## Rabggtb – Geranylgeranyl transferase type-2 subunit beta, Mus musculus

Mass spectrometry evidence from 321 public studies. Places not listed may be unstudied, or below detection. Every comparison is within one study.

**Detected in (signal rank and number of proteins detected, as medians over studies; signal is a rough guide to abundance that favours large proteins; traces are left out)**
midbrain: rank 740 of 5100 (1 study)
cortex: rank 1300 of 4200 (3 studies, 1100 to 2700)
full-grown oocytes: rank 1300 of 4200 (1 study)
lens fiber cells: rank 1100 of 2400 (1 study)
reticulocytes: rank 1100 of 2500 (1 study)
nucleus pulposus: rank 1600 of 4300 (1 study)
neuroblastoma tumor: rank 2200 of 8200 (2 studies, 1200 to 3300)
pluripotent stem cells: rank 2100 of 7000 (1 study)
hypothalamus: rank 2000 of 6000 (5 studies, 630 to 4200)
Paneth cells (Mus musculus with Salmonella enterica): rank 1700 of 4600 (1 study)
mini-oocytes: rank 2100 of 6000 (1 study)
cerebellum: rank 2200 of 6700 (4 studies, 1800 to 3600)
astrocytes: rank 2100 of 6200 (1 study)
quadriceps muscle: rank 1800 of 3700 (2 studies, 1400 to 2100)
oocytes and preimplantation embryos: rank 1500 of 2600 (1 study)
rectus femoris muscle: rank 1500 of 2700 (1 study)
spinal cord: rank 2200 of 5400 (2 studies, 1900 to 2400)
Paneth cells: rank 2000 of 4600 (1 study)
peripheral nerve: rank 1600 of 2900 (1 study)
right ventricle: rank 2000 of 4800 (2 studies, 1500 to 2600)
gastrocnemius muscle: rank 2000 of 4700 (2 studies, 1900 to 2200)
mammary xenograft tumor (Homo sapiens with Mus musculus): rank 2700 of 8100 (1 study)
adipose tissue: rank 2400 of 6500 (1 study)
hepatoma cells: rank 2800 of 8600 (1 study)
ovary: rank 2700 of 7900 (1 study)
pancreas: rank 2600 of 7400 (2 studies, 2400 to 2900)
saliva: rank 1600 of 2700 (1 study)
cortical cultures (Mus musculus with Human alphaherpesvirus 1): rank 2000 of 4100 (1 study)
RAW264.7 cells (Mus musculus with Streptococcus suis): rank 1700 of 2800 (1 study)
morula: rank 2100 of 4300 (2 studies, 1500 to 2700)
tenocytes: rank 2500 of 6200 (1 study)
C2C12 cells: rank 2800 of 7200 (1 study)
striatum: rank 2600 of 6100 (6 studies, 760 to 4500)
thalamus: rank 3100 of 8800 (1 study)
cerebral cortex: rank 2800 of 6600 (9 studies, middle half 2300 to 3700)
diaphragm: rank 2700 of 6100 (1 study)
retina: rank 2300 of 4600 (8 studies, middle half 2000 to 2900)
NIH-3T3 cells: rank 2800 of 6800 (3 studies, 2200 to 4300)
primary neurons: rank 3300 of 9200 (1 study)
embryonic fibroblasts: rank 2800 of 6400 (15 studies, middle half 2500 to 3300)
spinal cord stem cell cultures: rank 3100 of 7700 (1 study)
forebrain excitatory neurons: rank 2400 of 4700 (1 study)
hippocampus: rank 2600 of 5300 (21 studies, middle half 1800 to 3000)
IMG microglial cells: rank 3100 of 7700 (2 studies, 2600 to 3700)
brain: rank 2800 of 6000 (25 studies, middle half 2600 to 3400)
corpus callosum: rank 2600 of 5100 (2 studies, 2100 to 3100)
muscle stem cells: rank 2800 of 5900 (2 studies, 2500 to 3100)
left ventricle: rank 2500 of 4800 (3 studies, 1600 to 2700)
soleus muscle: rank 2600 of 4900 (4 studies, 1700 to 3200)
glomeruli: rank 3600 of 9700 (1 study)
liver: rank 2800 of 5700 (44 studies, middle half 2400 to 3300)
paw skin: rank 3100 of 6900 (2 studies, 2900 to 3300)
Neuro-2a cells: rank 3200 of 7200 (2 studies, 2500 to 3800)
skeletal muscle: rank 2300 of 3800 (9 studies, middle half 1600 to 2700)
late 2-cell embryo: rank 2700 of 5200 (2 studies, 2500 to 2900)
heart: rank 2600 of 4700 (11 studies, middle half 2200 to 2700)
cortical cultures: rank 2400 of 4200 (1 study)
dorsal root ganglion: rank 3300 of 7900 (3 studies, 3000 to 5500)
small intestine: rank 3000 of 6000 (2 studies, 2500 to 3400)
sciatic nerve: rank 3100 of 6700 (4 studies, 1800 to 4000)
kidney: rank 2900 of 5800 (16 studies, middle half 2700 to 3600)
8-cell embryo: rank 2400 of 3900 (2 studies, 1500 to 3400)
T cells: rank 3400 of 7400 (1 study)
immortalized bone marrow-derived macrophages: rank 2600 of 4400 (1 study)
small cell lung cancer cells: rank 3000 of 5700 (1 study)
heart left ventricle: rank 2800 of 5000 (1 study)
kidney tubules: rank 3100 of 6100 (2 studies, 2800 to 3300)
embryonic stem cells: rank 2800 of 5000 (17 studies, middle half 2400 to 3200)
podocytes: rank 3400 of 7400 (1 study)
pancreatic cancer cells: rank 3400 of 7100 (1 study)
dentate gyrus granule cell layer: rank 2500 of 3700 (1 study)
oocytes: rank 2400 of 3700 (3 studies, 1900 to 3100)
dentate gyrus: rank 2800 of 4700 (1 study)
splenic red pulp macrophages: rank 3200 of 6400 (1 study)
B16-F10 cells: rank 3500 of 7400 (1 study)
hepatocytes: rank 3600 of 7600 (3 studies, 2200 to 5200)
posterior presomitic mesoderm: rank 3600 of 7400 (1 study)
MutuDC cells: rank 3400 of 6400 (1 study)
neural retina: rank 3300 of 6200 (2 studies, 2300 to 4300)
hippocampal CA pyramidal cell layer: rank 2600 of 3800 (1 study)
forebrain: rank 3700 of 7600 (1 study)
brown adipose tissue: rank 3300 of 6000 (5 studies, 1600 to 3600)
kidney glomerulus: rank 4000 of 8800 (1 study)
Hepa 1-6 cells: rank 3300 of 6100 (2 studies, 3100 to 3500)
inhibitory forebrain neurons: rank 2600 of 3800 (1 study)
RAW264.7 cells: rank 3200 of 5700 (2 studies, 2900 to 3500)
lung: rank 3900 of 8200 (6 studies, 2600 to 5000)
nucleus accumbens: rank 3200 of 5400 (1 study)
late 1-cell embryo: rank 3200 of 5200 (2 studies, 3100 to 3300)
spinal cord neural stem cells: rank 3200 of 5400 (1 study)
BMA3.1A7 cells: rank 3300 of 5500 (1 study)
subcutaneous adipose tissue: rank 4200 of 8700 (1 study)
lymph node T cells: rank 3700 of 7000 (1 study)
spinal cord macrophages: rank 4100 of 8400 (1 study)
bone marrow-derived macrophages: rank 3600 of 6300 (5 studies, 3500 to 5400)
B16 cells: rank 3400 of 5600 (1 study)
peritoneal macrophages: rank 3700 of 6800 (1 study)
visceral adipose tissue: rank 4200 of 8700 (1 study)
pancreatic cancer organoids: rank 3200 of 5100 (1 study)
colon epithelial cells: rank 3100 of 4700 (1 study)
MII oocytes: rank 3300 of 5200 (2 studies, 3100 to 3400)
neocortex: rank 3300 of 5100 (1 study)
anterior presomitic mesoderm: rank 4000 of 7500 (1 study)
microglia: rank 3800 of 7000 (5 studies, 3500 to 4300)
cytotoxic T cells: rank 3800 of 6800 (3 studies, 3700 to 4300)
BV-2 cells: rank 3900 of 7100 (2 studies, 3600 to 4100)
NSC-34 cells: rank 3700 of 6300 (1 study)
calvarial osteoblasts: rank 3300 of 4800 (1 study)
somites: rank 4100 of 7500 (1 study)
prefrontal cortex: rank 3800 of 6200 (3 studies, 2200 to 4000)
cortical neurons: rank 3800 of 6500 (4 studies, 3100 to 4400)
N9 microglia: rank 3800 of 6300 (1 study)
lung adenocarcinoma cells: rank 3600 of 5500 (1 study)
immortalized macrophages: rank 3400 of 4900 (1 study)
CD8+ T cells: rank 4300 of 7100 (8 studies, middle half 3400 to 4500)
liver sinusoidal endothelial cells: rank 4100 of 6500 (1 study)
head: rank 3900 of 5800 (1 study)
gonadal white adipocytes: rank 4400 of 7600 (1 study)
colon: rank 4700 of 8200 (4 studies, 2200 to 5300)
lung fibroblasts: rank 4300 of 7100 (1 study)
mIMCD3 cells: rank 3800 of 5400 (1 study)
testis: rank 4700 of 8400 (3 studies, 4000 to 6500)
activated B cells: rank 4600 of 7800 (2 studies, 4300 to 4800)
pancreatic islets: rank 4000 of 5900 (3 studies, 3700 to 5600)
glomerulus: rank 4400 of 7200 (2 studies, 3600 to 5300)
cortical astrocytes: rank 4200 of 6500 (1 study)
MH22a cells: rank 4200 of 6300 (1 study)
CD4+ T cells: rank 4500 of 7100 (5 studies, 3800 to 5000)
stomach: rank 4700 of 7700 (3 studies, 4200 to 4700)
γδT17 cells: rank 4200 of 6100 (1 study)
ML-1 cells: rank 4600 of 7000 (1 study)
thymus: rank 4900 of 7900 (2 studies, 4600 to 5100)
bone marrow inflammatory monocytes: rank 4500 of 6700 (1 study)
large intestine: rank 4800 of 7300 (1 study)
spleen: rank 5100 of 8100 (5 studies, 4100 to 5100)
blood progenitor cells: rank 5100 of 8300 (1 study)
MIN6 cells: rank 5200 of 8300 (1 study)
fibroblasts: rank 5500 of 7900 (1 study)
intestine: rank 5500 of 8000 (1 study)

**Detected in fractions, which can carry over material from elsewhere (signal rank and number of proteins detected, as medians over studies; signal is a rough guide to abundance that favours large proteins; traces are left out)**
striatum synaptosomes, synaptosomes: rank 440 of 2500 (1 study)
brain microvessels, microvascular fragments: rank 1500 of 9100 (1 study)
mesothelial cells, cytosol: rank 1000 of 4200 (1 study)
hippocampus, cytosol: rank 1400 of 7800 (1 study)
cerebral cortex, cytosol: rank 1500 of 8200 (1 study)
small intestinal epithelial cells, cytosol: rank 1400 of 4900 (1 study)
cerebral cortex, synaptosomes: rank 2400 of 8100 (1 study)

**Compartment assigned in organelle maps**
cytoplasm: liver

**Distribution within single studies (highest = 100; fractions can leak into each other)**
brain 100, liver 54, kidney 49
BV-2 cells 100, microglia 75, cultured microglia 43
brain 100, heart 93, skeletal muscle 88, small intestine 53, down to lung 22
dorsal spinal cord 100, paw skin 34, dorsal root ganglion 33, sciatic nerve 24
fractions of neural stem cells: cytosol 100, whole 51, nucleus 26
fractions of 4T1 cells: large extracellular vesicles 100, 2800 g pellet 92, blebbisomes 58, small extracellular vesicles 45, down to motile vesicles 31

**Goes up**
primary B cells from mouse lymph nodes | activated vs naive | 4.5× (n=3)
CD19+ B cells sorted from lymph nodes of adult C57BL/6 mice | LPS and IL-4 (24 h) vs naive | 2.3× (n=3)
B cells purified from lymph nodes of adult C57BL/6 mice | anti-CD40 (40 h) vs naive | 1.9× (n=3)
B cells purified from lymph nodes of adult C57BL/6 mice | anti-CD40 + IL-4 (40 h) vs naive | 2.5× (n=3)
B cells purified from lymph nodes of adult C57BL/6 mice | anti-IgM (40 h) vs naive | 3.2× (n=3)
B cells purified from lymph nodes of adult C57BL/6 mice | anti-IgM + anti-CD40 (40 h) vs naive | 4.4× (n=3); this study has 2 more such comparisons
FACS-sorted blood progenitor cells from mice | GATA-2 -77 enhancer mutant vs wild type | 1.6× (n=3)
CD8+ T cells from wild-type mice | CD3/CD28 stimulation for 48 h vs not stimulated, Foxk1 knockout | 2.6× (n=4)
mouse embryonic fibroblasts and early iPSC colonies during reprogramming with Yamanaka factors | day 3 vs day 0 of reprogramming, wild-type | 1.5× (n=3)
mouse embryonic fibroblasts and early iPSC colonies during reprogramming with Yamanaka factors | day 3 vs day 0 of reprogramming, CYLD-deficient | 1.6× (n=3)
heart tissue of mice | heterozygous Chchd10 mutant knock-in vs wild type | 1.4× (n=4)
inguinal white adipose tissue of adult male C57BL/6J mice | high-fat diet-induced obesity vs chow-fed control | 2× (n=5)
mouse macrophages in culture | Neisseria OMVs (50 µg/mL, 24 h) vs PBS | 1.9× (n=3)
oocytes isolated from mouse ovaries | postnatal day 15 vs day 10 | 1.6× (n=6)
pancreatic islets of female mice | beta-cell Vps41 knockout vs floxed control | 1.7× (n=3)

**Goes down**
mouse embryonic fibroblasts and early iPSC colonies during reprogramming with Yamanaka factors | CYLD-deficient vs wild-type, day 4 of reprogramming | 2.1× (n=3)
hippocampus of 10-week-old male mice | CMTR1 conditional knockout (Emx1-Cre) vs wild type | 1.3× (n=4)
oocyte-like cells (mini-oocytes) induced in culture from mouse embryonic stem cells vs fully grown oocytes collected from ovaries of mice | 4F mini-oocytes (day 21) vs in vivo fully grown oocytes | 2× (n=3)
oocyte-like cells (mini-oocytes) induced in culture from mouse embryonic stem cells vs fully grown oocytes collected from ovaries of mice | 8F mini-oocytes (day 21) vs in vivo fully grown oocytes | 1.7× (n=3)

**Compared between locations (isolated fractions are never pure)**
extracellular vesicles from mouse 4T1 breast cancer cells | MoVes vs large EVs | 3.5× lower (n=3)
Mus musculus | isolated brain endothelial cells vs full brain tissue | quantified only in Full brain (n=4)
Mus musculus | dorsal spinal cord vs dorsal root ganglia | 2.9× higher (n=6)
Mus musculus | kidney vs brain | 2× lower (n=2)
Mus musculus | kidney vs brain | 1.3× lower (n=2)
Mus musculus | liver vs brain | 1.8× lower (n=2)
Mus musculus | liver vs brain | 1.3× lower (n=2)
mouse neural stem cells | nucleus vs whole cell input | 1.9× lower (n=4)
mouse neural stem cells | nucleus vs cytosol | 3.4× lower (n=4)